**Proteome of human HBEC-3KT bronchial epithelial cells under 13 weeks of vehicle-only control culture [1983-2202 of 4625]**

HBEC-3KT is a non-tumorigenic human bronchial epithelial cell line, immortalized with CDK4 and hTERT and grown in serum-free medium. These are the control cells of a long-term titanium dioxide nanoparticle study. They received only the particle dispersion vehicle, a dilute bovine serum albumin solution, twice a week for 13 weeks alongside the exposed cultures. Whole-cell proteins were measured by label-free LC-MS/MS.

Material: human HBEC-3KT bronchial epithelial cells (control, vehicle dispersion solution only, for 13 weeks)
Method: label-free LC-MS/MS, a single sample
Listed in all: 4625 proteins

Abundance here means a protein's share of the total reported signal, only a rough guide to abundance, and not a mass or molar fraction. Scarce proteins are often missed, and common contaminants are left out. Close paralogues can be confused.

symbol,name,abundance (ppm)
CD151,CD151 antigen,33
PYCR3,Pyrroline-5-carboxylate reductase 3,33
PFDN4,Prefoldin subunit 4,33
CC2D1A,Coiled-coil and C2 domain-containing protein 1A,33
VAV2,Guanine nucleotide exchange factor VAV2,33
NRAS,GTPase NRas,33
CSNK2A2,Casein kinase II subunit alpha',32
EDC4,Enhancer of mRNA-decapping protein 4,32
PPIC,Peptidyl-prolyl cis-trans isomerase C,32
APP,Amyloid-beta precursor protein,32
AHCTF1,Protein ELYS,32
SHTN1,Shootin-1,32
FAM114A2,Protein FAM114A2,32
SQLE,Squalene monooxygenase,32
LIN7C,Protein lin-7 homolog C,32
NECTIN1,Nectin-1,32
BTF3L4,Transcription factor BTF3 homolog 4,32
RNF20,E3 ubiquitin-protein ligase BRE1A,32
VPS4A,Vacuolar protein sorting-associated protein 4A,32
ZNRD2,Protein ZNRD2,32
TMEM205,Transmembrane protein 205,32
NDUFV2,"NADH dehydrogenase [ubiquinone] flavoprotein 2, mitochondrial",32
MRPS31,Small ribosomal subunit protein mS31,32
PPP1R12B,Protein phosphatase 1 regulatory subunit 12B,32
C11orf98,Uncharacterized protein C11orf98,32
CDC20,Cell division cycle protein 20 homolog,32
RAVER1,Ribonucleoprotein PTB-binding 1,32
ARL8B,ADP-ribosylation factor-like protein 8B,32
WDFY1,WD repeat and FYVE domain-containing protein 1,32
NT5C,"5'(3')-deoxyribonucleotidase, cytosolic type",32
NT5DC1,5'-nucleotidase domain-containing protein 1,32
PSTPIP2,Proline-serine-threonine phosphatase-interacting protein 2,32
PALM2AKAP2,PALM2-AKAP2 fusion protein,32
PAWR,PRKC apoptosis WT1 regulator protein,32
RBM17,Splicing factor 45,32
TIMM9,Mitochondrial import inner membrane translocase subunit Tim9,32
PARP4,Protein mono-ADP-ribosyltransferase PARP4,31
PPFIBP1,Liprin-beta-1,31
AAAS,Aladin,31
SLAIN2,SLAIN motif-containing protein 2,31
ENOPH1,Enolase-phosphatase E1,31
NXF1,Nuclear RNA export factor 1,31
ACSF2,"Medium-chain acyl-CoA ligase ACSF2, mitochondrial",31
TACC2,Transforming acidic coiled-coil-containing protein 2,31
RBX1,E3 ubiquitin-protein ligase RBX1,31
TOLLIP,Toll-interacting protein,31
AP3S1,AP-3 complex subunit sigma-1,31
DNAJC9,DnaJ homolog subfamily C member 9,31
MLF2,Myeloid leukemia factor 2,31
DHRS1,Dehydrogenase/reductase SDR family member 1,31
CARHSP1,Calcium-regulated heat-stable protein 1,31
UBTF,Nucleolar transcription factor 1,31
EFL1,Elongation factor-like GTPase 1,31
ILKAP,Integrin-linked kinase-associated serine/threonine phosphatase 2C,31
MT-ATP6,ATP synthase F(0) complex subunit a,31
COG2,Conserved oligomeric Golgi complex subunit 2,31
RTKN,Rhotekin,31
UTP14A,U3 small nucleolar RNA-associated protein 14 homolog A,31
CLPP,"ATP-dependent Clp protease proteolytic subunit, mitochondrial",31
FKBP2,Peptidyl-prolyl cis-trans isomerase FKBP2,31
MGST3,"Glutathione S-transferase 3, mitochondrial",31
NUCB2,Nucleobindin-2,31
ERC1,ELKS/Rab6-interacting/CAST family member 1,31
WDR3,WD repeat-containing protein 3,30
ITGA5,Integrin alpha-5,30
LRRC40,Leucine-rich repeat-containing protein 40,30
PPCS,Phosphopantothenate--cysteine ligase,30
ADRM1,Proteasomal ubiquitin receptor ADRM1,30
RAB3D,Ras-related protein Rab-3D,30
RFC1,Replication factor C subunit 1,30
MRPS17,Small ribosomal subunit protein uS17m,30
SKIC2,Superkiller complex protein 2,30
SARS2,"Serine--tRNA ligase, mitochondrial",30
RAI14,Ankycorbin,30
MMP14,Matrix metalloproteinase-14,30
EMC2,ER membrane protein complex subunit 2,30
PLGRKT,Plasminogen receptor (KT),30
IRF6,Interferon regulatory factor 6,30
MRE11,Double-strand break repair protein MRE11,30
CARM1,Histone-arginine methyltransferase CARM1,30
TNS3,Tensin-3,30
PRMT3,Protein arginine N-methyltransferase 3,30
POLR2H,"DNA-directed RNA polymerases I, II, and III subunit RPABC3",30
NCEH1,Neutral cholesterol ester hydrolase 1,30
TBRG4,FAST kinase domain-containing protein 4,30
TMED2,Transmembrane emp24 domain-containing protein 2,30
ARHGEF2,Rho guanine nucleotide exchange factor 2,30
TOM1L1,TOM1-like protein 1,30
BCAR1,Breast cancer anti-estrogen resistance protein 1,30
FRYL,Protein furry homolog-like,30
MAK16,Protein MAK16 homolog,30
OAS3,2'-5'-oligoadenylate synthase 3,30
DBI,Acyl-CoA-binding protein,30
PPIF,"Peptidyl-prolyl cis-trans isomerase F, mitochondrial",30
LPXN,Leupaxin,30
ABCC1,Multidrug resistance-associated protein 1,29
DCDC2,Doublecortin domain-containing protein 2,29
ACOT13,Acyl-coenzyme A thioesterase 13,29
LSM3,U6 snRNA-associated Sm-like protein LSm3,29
MAPK14,Mitogen-activated protein kinase 14,29
NUP160,Nuclear pore complex protein Nup160,29
PELP1,"Proline-, glutamic acid- and leucine-rich protein 1",29
IGBP1,Immunoglobulin-binding protein 1,29
DNAJA3,"DnaJ homolog subfamily A member 3, mitochondrial",29
PON2,Serum paraoxonase/arylesterase 2,29
AMPD2,AMP deaminase 2,29
TMEM263,Transmembrane protein 263,29
MIX23,Protein MIX23,29
MRPL49,Large ribosomal subunit protein mL49,29
STK10,Serine/threonine-protein kinase 10,29
RIN1,Ras and Rab interactor 1,29
NIT1,Deaminated glutathione amidase,29
RABGAP1,Rab GTPase-activating protein 1,29
POLR2E,"DNA-directed RNA polymerases I, II, and III subunit RPABC1",29
MYCBP,c-Myc-binding protein,29
PRRC1,Protein PRRC1,29
CISD2,CDGSH iron-sulfur domain-containing protein 2,29
TAPBP,Tapasin,29
UFM1,Ubiquitin-fold modifier 1,29
CCNK,Cyclin-K,29
WDR44,WD repeat-containing protein 44,29
OPTN,Optineurin,29
CLASP1,CLIP-associating protein 1,29
SACM1L,Phosphatidylinositol-3-phosphatase SAC1,29
CDK11B/CDK11A,Cyclin-dependent kinase 11B,29
STAM,Signal transducing adapter molecule 1,29
ERMP1,Endoplasmic reticulum metallopeptidase 1,28
PWP2,Periodic tryptophan protein 2 homolog,28
SAMD9,Sterile alpha motif domain-containing protein 9,28
UBQLN2,Ubiquilin-2,28
PICALM,Phosphatidylinositol-binding clathrin assembly protein,28
CARS2,"Probable cysteine--tRNA ligase, mitochondrial",28
AIP,AH receptor-interacting protein,28
UBE2E3,Ubiquitin-conjugating enzyme E2 E3,28
SAR1B,Small COPII coat GTPase SAR1B,28
MTMR12,Myotubularin-related protein 12,28
PHLDB1,Pleckstrin homology-like domain family B member 1,28
MRRF,"Ribosome-recycling factor, mitochondrial",28
UTP15,U3 small nucleolar RNA-associated protein 15 homolog,28
PTPN23,Tyrosine-protein phosphatase non-receptor type 23,28
DPM1,Dolichol-phosphate mannosyltransferase subunit 1,28
UBE2V2,Ubiquitin-conjugating enzyme E2 variant 2,28
WDR82,WD repeat-containing protein 82,28
IKBKB,Inhibitor of nuclear factor kappa-B kinase subunit beta,28
PYCR2,Pyrroline-5-carboxylate reductase 2,28
LUC7L3,Luc7-like protein 3,28
FKBP15,FK506-binding protein 15,28
WASHC2A/WASHC2C,WASH complex subunit 2A,28
DDX56,Probable ATP-dependent RNA helicase DDX56,28
DERL2,Derlin-2,28
ARHGEF5,Rho guanine nucleotide exchange factor 5,28
NDE1,Nuclear distribution protein nudE homolog 1,28
ANPEP,Aminopeptidase N,28
ASL,Argininosuccinate lyase,28
TINAGL1,Tubulointerstitial nephritis antigen-like,28
HECTD1,E3 ubiquitin-protein ligase HECTD1,28
NIPSNAP2,Protein NipSnap homolog 2,28
PKN2,Serine/threonine-protein kinase N2,28
SYNGR2,Synaptogyrin-2,27
CEBPB,CCAAT/enhancer-binding protein beta,27
ALDH2,"Aldehyde dehydrogenase, mitochondrial",27
DUSP3,Dual specificity protein phosphatase 3,27
SLTM,SAFB-like transcription modulator,27
LEMD3,Inner nuclear membrane protein Man1,27
DNAJC2,DnaJ homolog subfamily C member 2,27
DTD1,D-aminoacyl-tRNA deacylase 1,27
KIAA1217,Sickle tail protein homolog,27
HCCS,Holocytochrome c-type synthase,27
MAP4K4,Mitogen-activated protein kinase kinase kinase kinase 4,27
TBC1D5,TBC1 domain family member 5,27
NCAPH,Condensin complex subunit 2,27
RBBP9,Serine hydrolase RBBP9,27
HEBP1,Heme-binding protein 1,27
CYP51A1,Lanosterol 14-alpha demethylase,27
AP1S1,AP-1 complex subunit sigma-1A,27
CD81,CD81 antigen,27
MRPS23,Small ribosomal subunit protein mS23,27
STX8,Syntaxin-8,27
DHRS7,Dehydrogenase/reductase SDR family member 7,27
HACD3,Very-long-chain (3R)-3-hydroxyacyl-CoA dehydratase 3,27
ITPK1,Inositol-tetrakisphosphate 1-kinase,27
SWAP70,Switch-associated protein 70,27
RELA,Transcription factor p65,27
RAB27B,Ras-related protein Rab-27B,27
PBK,Lymphokine-activated killer T-cell-originated protein kinase,27
CAMK2D,Calcium/calmodulin-dependent protein kinase type II subunit delta,27
ADISSP,Adipose-secreted signaling protein,27
KPNA1,Importin subunit alpha-5,27
MRPL38,Large ribosomal subunit protein mL38,27
MMGT1,ER membrane protein complex subunit 5,27
GNA11,Guanine nucleotide-binding protein subunit alpha-11,27
PCK2,"Phosphoenolpyruvate carboxykinase [GTP], mitochondrial",27
USP47,Ubiquitin carboxyl-terminal hydrolase 47,27
GMDS,"GDP-mannose 4,6 dehydratase",27
NUP35,Nucleoporin NUP35,27
GMPPA,Mannose-1-phosphate guanylyltransferase regulatory subunit alpha,27
TPP1,Tripeptidyl-peptidase 1,27
CTSA,Lysosomal protective protein,27
GOLM1,Golgi membrane protein 1,27
GRB2,Growth factor receptor-bound protein 2,26
PTCD3,Small ribosomal subunit protein mS39,26
TP53I3,Quinone oxidoreductase PIG3,26
FAHD2A/FAHD2B,"Oxaloacetate tautomerase FAHD2A, mitochondrial",26
PACSIN3,Protein kinase C and casein kinase substrate in neurons protein 3,26
MTX2,Metaxin-2,26
GLRX,Glutaredoxin-1,26
NOP14,Nucleolar protein 14,26
KIF2A,Kinesin-like protein KIF2A,26
MBD2,Methyl-CpG-binding domain protein 2,26
NDUFS7,"NADH dehydrogenase [ubiquinone] iron-sulfur protein 7, mitochondrial",26
DCTD,Deoxycytidylate deaminase,26
NT5C2,Cytosolic purine 5'-nucleotidase,26
TM9SF3,Transmembrane 9 superfamily member 3,26
ADAM10,Disintegrin and metalloproteinase domain-containing protein 10,26
CIRBP,Cold-inducible RNA-binding protein,26
GMFB,Glia maturation factor beta,26
POLR1D,DNA-directed RNA polymerases I and III subunit RPAC2,26
TRAM1,Translocating chain-associated membrane protein 1,26
RBM27,RNA-binding protein 27,26
PIP4K2C,Phosphatidylinositol 5-phosphate 4-kinase type-2 gamma,26